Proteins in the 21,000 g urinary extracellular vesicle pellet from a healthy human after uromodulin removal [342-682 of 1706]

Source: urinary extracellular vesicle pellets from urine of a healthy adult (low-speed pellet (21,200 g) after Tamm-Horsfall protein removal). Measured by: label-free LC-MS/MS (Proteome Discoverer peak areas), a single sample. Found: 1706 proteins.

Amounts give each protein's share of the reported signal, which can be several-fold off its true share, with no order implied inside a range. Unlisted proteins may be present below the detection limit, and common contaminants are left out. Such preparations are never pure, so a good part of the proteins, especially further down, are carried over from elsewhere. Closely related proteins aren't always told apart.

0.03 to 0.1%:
Alanine--tRNA ligase, cytoplasmic (AARS1); Acetyl-CoA acetyltransferase, cytosolic (ACAT2); Angiotensin-converting enzyme (ACE); Cytoplasmic aconitate hydratase (ACO1); Actin-related protein 2 (ACTR2); Actin-related protein 3 (ACTR3); S-adenosylhomocysteine hydrolase-like protein 1 (AHCYL1); Aldo-keto reductase family 1 member C1 (AKR1C1); Aflatoxin B1 aldehyde reductase member 2 (AKR7A2); Aldehyde dehydrogenase 1 family, member A3, isoform CRA_b (ALDH1A3); Cytosolic 10-formyltetrahydrofolate dehydrogenase (ALDH1L1); Aldehyde dehydrogenase, mitochondrial (ALDH2); Alpha-aminoadipic semialdehyde dehydrogenase (ALDH7A1); Adenine phosphoribosyltransferase (APRT); Actin-related protein 2/3 complex subunit 2 (ARPC2); Actin-related protein 2/3 complex subunit 3 (ARPC3); Actin-related protein 2/3 complex subunit 4 (ARPC4); Arylsulfatase F (ARSF).
Bifunctional purine biosynthesis protein ATIC (ATIC); Sodium/potassium-transporting ATPase subunit beta-1 (ATP1B1); V-type proton ATPase subunit S1 (ATP6AP1); Renin receptor (ATP6AP2); V-type proton ATPase subunit d 1 (ATP6V0D1); V-type proton ATPase subunit d 2 (ATP6V0D2); V-type proton ATPase subunit G 3 (ATP6V1G3); BAR/IMD domain-containing adapter protein 2 (BAIAP2); Barrier-to-autointegration factor (BANF1); Ester hydrolase C11orf54 (C11orf54); Carbonic anhydrase 4 (CA4); Calpain-1 catalytic subunit (CAPN1); Calpain-5 (CAPN5); Calpain small subunit 1 (CAPNS1); Calcyphosin (CAPS); F-actin-capping protein subunit alpha-1 (CAPZA1); F-actin-capping protein subunit alpha-2 (CAPZA2); F-actin-capping protein subunit beta (CAPZB).
T-complex protein 1 subunit epsilon (CCT5); T-complex protein 1 subunit zeta (CCT6A); T-complex protein 1 subunit theta (CCT8); Leukocyte surface antigen CD47 (CD47); CD63 antigen (CD63); Serine/threonine-protein kinase ICK (CILK1); UMP-CMP kinase (CMPK1); Catechol O-methyltransferase (COMT); Carboxypeptidase M (CPM); Quinone oxidoreductase (CRYZ); Cystatin-C (CST3); Cathepsin B (CTSB); Cathepsin D (CTSD); Aromatic-L-amino-acid decarboxylase (DDC); EH domain-containing protein 3 (EHD3); Eukaryotic initiation factor 4A-I (EIF4A1); Eukaryotic initiation factor 4A-II (EIF4A2); Glutamyl aminopeptidase (ENPEP).
Glycerophosphocholine cholinephosphodiesterase ENPP6 (ENPP6); Bifunctional epoxide hydrolase 2 (EPHX2); Epidermal growth factor receptor kinase substrate 8 (EPS8); Fatty acid-binding protein, heart (FABP3); Protein FAM151A (FAM151A); Fibroleukin (FGL2); Peptidyl-prolyl cis-trans isomerase FKBP1A (FKBP1A); Peptidyl-prolyl cis-trans isomerase FKBP4 (FKBP4); Filamin-B (FLNB); Glutamate carboxypeptidase 2 (FOLH1); Tyrosine-protein kinase FRK (FRK); Glutamine--fructose-6-phosphate aminotransferase [isomerizing] 1 (GFPT1); Gamma-glutamyl hydrolase (GGH); Golgi-associated plant pathogenesis-related protein 1 (GLIPR2); Glyoxalase domain-containing protein 4 (GLOD4); Glutaredoxin-1 (GLRX); Guanine nucleotide-binding protein G(z) subunit alpha (GNAZ); Guanine nucleotide-binding protein G(I)/G(S)/G(O) subunit gamma-5 (GNG5).
Glycerol-3-phosphate dehydrogenase [NAD(+)], cytoplasmic (GPD1); Retinoic acid-induced protein 3 (GPRC5A); G-protein coupled receptor family C group 5 member B (GPRC5B); Glutathione peroxidase (GPX4); Glyoxylate reductase/hydroxypyruvate reductase (GRHPR); Glutathione S-transferase omega-1 (GSTO1); Homogentisate 1,2-dioxygenase (HGD); 15-hydroxyprostaglandin dehydrogenase [NAD(+)] (HPGD); Ras GTPase-activating-like protein IQGAP1 (IQGAP1); Ketohexokinase (KHK); Kinesin-like protein (KIF12); Kinesin heavy chain isoform 5A (KIF5A); Kinesin-1 heavy chain (KIF5B); Kinesin heavy chain isoform 5C (KIF5C); Plastin-2 (LCP1); Tyrosine-protein kinase Lyn (LYN); Myristoylated alanine-rich C-kinase substrate (MARCKS); Maltase-glucoamylase (MGAM).
Melanophilin (MLPH); 3-mercaptopyruvate sulfurtransferase (MPST); Myotrophin (MTPN); Multivesicular body subunit 12A (MVB12A); Myosin-10 (MYH10); Myosin-11 (MYH11); Unconventional myosin-VI (MYO6); NAD(P)H-hydrate epimerase (NAXE); Nicastrin (NCSTN); Nucleoside diphosphate kinase A (NME1); Ubiquitin thioesterase OTUB1 (OTUB1); Platelet-activating factor acetylhydrolase IB subunit alpha2 (PAFAH1B2); Poly(rC)-binding protein 1 (PCBP1); PDZK1-interacting protein 1 (PDZK1IP1); Peflin (PEF1); Profilin (PFN2); 6-phosphogluconolactonase (PGLS); Phosphoacetylglucosamine mutase (PGM3).
14 kDa phosphohistidine phosphatase (PHPT1); Plastin-1 (PLS1); Plastin-3 (PLS3); Serine/threonine-protein phosphatase 2A catalytic subunit alpha isoform (PPP2CA); Serine/threonine-protein phosphatase 2A catalytic subunit beta isoform (PPP2CB); Serine/threonine-protein phosphatase 2A 65 kDa regulatory subunit A alpha isoform (PPP2R1A); Prosaposin (PSAP); Proteasome subunit alpha type-2 (PSMA2); Proteasome subunit alpha type-5 (PSMA5); Proteasome subunit alpha type-7 (PSMA7); Proteasome activator complex subunit 1 (PSME1); Proteasome activator complex subunit 2 (PSME2); Prostaglandin E synthase 3 (PTGES3); Prostaglandin reductase 1 (PTGR1); Glycogen phosphorylase, brain form (PYGB); Dihydropteridine reductase (QDPR); Ras-related protein Rab-25 (RAB25); Ras-related protein Rab-2B (RAB2B).
Retinol-binding protein 5 (RBP5); Ribonuclease 4 (RNASE4); Ribonuclease inhibitor (RNH1); Aminopeptidase B (RNPEP); Protein S100-A12 (S100A12); Protein S100-P (S100P); Methanethiol oxidase (SELENBP1); Kallistatin (SERPINA4); Serine hydroxymethyltransferase, cytosolic (SHMT1); Solute carrier family 25 member 3 (SLC25A3); Pendrin (SLC26A4); Amino acid transporter heavy chain SLC3A1 (SLC3A1); Transporter (SLC6A19); Acid sphingomyelinase-like phosphodiesterase 3b (SMPDL3B); Synaptosomal-associated protein 23 (SNAP23); Proto-oncogene tyrosine-protein kinase Src (SRC); Sorcin (SRI); Hsc70-interacting protein (ST13).
Syntaxin-3 (STX3); Syntaxin-binding protein 2 (STXBP2); Synaptotagmin-like protein 1 (SYTL1); Transgelin-2 (TAGLN2); Triokinase/FMN cyclase (TKFC); Talin-1 (TLN1); Toll-interacting protein (TOLLIP); Tropomyosin alpha-3 chain (TPM3); Tropomyosin alpha-4 chain (TPM4); Tetraspanin-1 (TSPAN1); Thiosulfate:glutathione sulfurtransferase (TSTD1); Ubiquitin-conjugating enzyme E2 N (UBE2N); UDP-glucose 6-dehydrogenase (UGDH); Ubiquitin carboxyl-terminal hydrolase 14 (USP14); Transitional endoplasmic reticulum ATPase (VCP); Vacuolar protein sorting-associated protein 28 homolog (VPS28); Vacuolar protein sorting-associated protein 37D (VPS37D); Tyrosine-protein kinase Yes (YES1).

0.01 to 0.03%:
Ig-like domain-containing protein (A0A0J9YY99); ATP-citrate synthase (ACLY); Alpha-centractin (ACTR1A); Adipogenesis regulatory factor (ADIRF); Allograft inflammatory factor 1-like (AIF1L); Adenylate kinase isoenzyme 1 (AK1); Aldo-keto reductase family 7 member A3 (AKR7A3); Delta-aminolevulinic acid dehydratase (ALAD); Aldehyde dehydrogenase family 3 member B1 (ALDH3B1); Polyunsaturated fatty acid lipoxygenase ALOX15B (ALOX15B); Angiogenin (ANG); ADP-ribosylation factor 6 (ARF6); Rho GTPase-activating protein 1 (ARHGAP1); Rho GDP-dissociation inhibitor 2 (ARHGDIB); ADP-ribosylation factor-like protein 8B (ARL8B); Actin-related protein 2/3 complex subunit 1A (ARPC1A); V-type proton ATPase 116 kDa subunit a 1 (ATP6V0A1); V-type proton ATPase subunit C 1 (ATP6V1C1); Gamma-butyrobetaine dioxygenase (BBOX1); Uncharacterized protein C11orf52 (C11orf52); Calpain-7 (CAPN7); T-complex protein 1 subunit gamma (CCT3); T-complex protein 1 subunit delta (CCT4); T-complex protein 1 subunit eta (CCT7); CD177 antigen (CD177); CD2-associated protein (CD2AP); ADP-ribosyl cyclase/cyclic ADP-ribose hydrolase 1 (CD38).
Tetraspanin (CD81); Cyclin-dependent kinase 5 (CDK5); Charged multivesicular body protein 2b (CHMP2B); Charged multivesicular body protein 3 (CHMP3); Charged multivesicular body protein 6 (CHMP6); Calcium and integrin-binding protein 1 (CIB1); Chloride intracellular channel protein 6 (CLIC6); Probable serine carboxypeptidase CPVL (CPVL); Cellular retinoic acid-binding protein 2 (CRABP2); Cysteine-rich protein 2 (CRIP2); Dipeptidyl peptidase 1 (CTSC); Cathepsin G (CTSG); Drebrin-like protein (DBNL); Putative hydrolase DDAH2 (DDAH2); Beta-defensin 1 (DEFB1); DnaJ homolog subfamily C member 5 (DNAJC5); Dynamin-2 (DNM2); 5-hydroxymethyl-dUMP N-hydrolase (DNPH1); Protein DOP1B (DOP1B); Cytoplasmic dynein 1 heavy chain 1 (DYNC1H1); Dynein light chain 1, cytoplasmic (DYNLL1); Echinoderm microtubule-associated protein-like 2 (EML2); Enolase-phosphatase E1 (ENOPH1); Formimidoyltransferase-cyclodeaminase (FTCD); Glucose-6-phosphate 1-dehydrogenase (G6PD); Galactose mutarotase (GALM); Gamma-glutamylaminecyclotransferase (GGACT).
Gamma-glutamylcyclotransferase (GGCT); PDZ domain-containing protein GIPC1 (GIPC1); PDZ domain-containing protein GIPC2 (GIPC2); Beta-galactosidase (GLB1); Glycolipid transfer protein (GLTP); Glia maturation factor beta (GMFB); Glutathione peroxidase (GPX1); Glutathione synthetase (GSS); Hemoglobin subunit alpha (HBA1); HCG1745306, isoform CRA_a (HBA2); Hemoglobin subunit beta (HBB); Histamine N-methyltransferase (HNMT); Hypoxanthine-guanine phosphoribosyltransferase (HPRT1); Hemopexin (HPX); Immunoglobulin heavy constant alpha 2 (IGHA2); Immunoglobulin heavy variable 3-13 (IGHV3-13); Immunoglobulin heavy variable 3-15 (IGHV3-15); Immunoglobulin heavy variable 3-30-3 (IGHV3-30-3); Probable non-functional immunoglobulin heavy variable 3-38 (IGHV3-38); Immunoglobulin heavy variable 3-43D (IGHV3-43D); Immunoglobulin heavy variable 3-49 (IGHV3-49); Immunoglobulin heavy variable 3-64D (IGHV3-64D); Immunoglobulin heavy variable 3-7 (IGHV3-7); Immunoglobulin heavy variable 3-72 (IGHV3-72); Immunoglobulin heavy variable 3-74 (IGHV3-74); Kinesin-like protein KIF3B (KIF3B); Kinesin-associated protein 3 (KIFAP3).
Cytosol aminopeptidase (LAP3); LIM and SH3 domain protein 1 (LASP1); Galectin-1 (LGALS1); Protein lin-7 homolog C (LIN7C); Low-density lipoprotein receptor-related protein 2 (LRP2); Leukotriene A-4 hydrolase (LTA4H); Acyl-protein thioesterase 1 (LYPLA1); Mannose-6-phosphate isomerase (MPI); C-1-tetrahydrofolate synthase, cytoplasmic (MTHFD1); Myosin regulatory light chain 12A (MYL12A); Unconventional myosin-Ib (MYO1B); Unconventional myosin-Id (MYO1D); Myoferlin (MYOF); Nicotinamide phosphoribosyltransferase (NAMPT); N-acetylneuraminate-9-phosphate synthase (NANS); Gamma-soluble NSF attachment protein (NAPG); Na(+)/H(+) exchange regulatory cofactor NHE-RF2 (NHERF2); Omega-amidase NIT2 (NIT2); Aminopeptidase (NPEPPS); Podocin (NPHS2); NAD(P)H dehydrogenase [quinone] 1 (NQO1); Protein kinase C and casein kinase substrate in neurons protein 2 (PACSIN2); Platelet-activating factor acetylhydrolase IB subunit beta (PAFAH1B1); Protein PALS1 (PALS1); Partitioning defective 6 homolog beta (PARD6B); Phenazine biosynthesis-like domain-containing protein (PBLD); Pterin-4-alpha-carbinolamine dehydratase (PCBD1).
Poly(rC)-binding protein 2 (PCBP2); Protein disulfide-isomerase A3 (PDIA3); Astrocytic phosphoprotein PEA-15 (PEA15); Xaa-Pro dipeptidase (PEPD); Phosphoglucomutase-1 (PGM1); Urokinase-type plasminogen activator (PLAU); 1-phosphatidylinositol 4,5-bisphosphate phosphodiesterase delta-1 (PLCD1); Phospholipid phosphatase 1 (PLPP1); Purine nucleoside phosphorylase (PNP); Inorganic pyrophosphatase (PPA1); Phosphopantothenate--cysteine ligase (PPCS); Protein phosphatase 1 regulatory subunit 7 (PPP1R7); cAMP-dependent protein kinase catalytic subunit alpha (PRKACA); cAMP-dependent protein kinase catalytic subunit beta (PRKACB); Protein kinase C alpha type (PRKCA); Proteasome subunit alpha type-3 (PSMA3); Proteasome subunit alpha type-4 (PSMA4); Proteasome subunit alpha type (PSMA6); 26S proteasome non-ATPase regulatory subunit 2 (PSMD2); N-acetyltaurine hydrolase (PTER); Prostaglandin reductase 2 (PTGR2); Serine/threonine-protein phosphatase 2A activator (PTPA); Receptor-type tyrosine-protein phosphatase O (PTPRO); Parvalbumin alpha (PVALB); Alpha-1,4 glucan phosphorylase (PYGL); Ras-related protein Rab-18 (RAB18); GTP-binding nuclear protein Ran (RAN).
Ammonium transporter Rh type C (RHCG); 2-iminobutanoate/2-iminopropanoate deaminase (RIDA); Protein XRP2 (RP2); Ras-related protein R-Ras (RRAS); Ras-related protein R-Ras2 (RRAS2); Protein S100-A10 (S100A10); Secernin-1 (SCRN1); Pigment epithelium-derived factor (SERPINF1); SH3 domain-binding glutamic acid-rich-like protein 3 (SH3BGRL3); Sodium-dependent phosphate transport protein 4 (SLC17A3); Proton-coupled amino acid transporter 2 (SLC36A2); 4F2 cell-surface antigen heavy chain (SLC3A2); Electrogenic sodium bicarbonate cotransporter 1 (SLC4A4); STE20-like serine/threonine-protein kinase (SLK); Sorting nexin-18 (SNX18); Sequestosome-1 (SQSTM1); START domain-containing protein 10 (STARD10); Metalloreductase STEAP4 (STEAP4); Stress-induced-phosphoprotein 1 (STIP1); Synaptophysin-like protein 1 (SYPL1); Synaptotagmin-7 (SYT7); Synaptotagmin-like protein 4 (SYTL4); T-complex protein 1 subunit alpha (TCP1); Protein TFG (TFG); Protein-glutamine gamma-glutamyltransferase 2 (TGM2); Transketolase (TKT); Transmembrane protein 192 (TMEM192).
Target of Myb1 membrane trafficking protein (TOM1); TOM1-like protein 2 (TOM1L2); Tropomyosin alpha-1 chain (TPM1); Tetraspanin-6 (TSPAN6); Twinfilin-1 (TWF1); Thioredoxin-like protein 1 (TXNL1); Ubiquitin-conjugating enzyme E2 L3 (UBE2L3); Ubiquitin-conjugating enzyme E2 variant 2 (UBE2V2); UTP--glucose-1-phosphate uridylyltransferase (UGP2); Uroplakin-1a (UPK1A); Uroplakin-3a (UPK3A); Ubiquitin carboxyl-terminal hydrolase 5 (USP5); Vesicle-associated membrane protein 2 (VAMP2); Vinculin (VCL); Vitelline membrane outer layer protein 1 homolog (VMO1); Pantetheinase (VNN1); Zymogen granule protein 16 homolog B (ZG16B).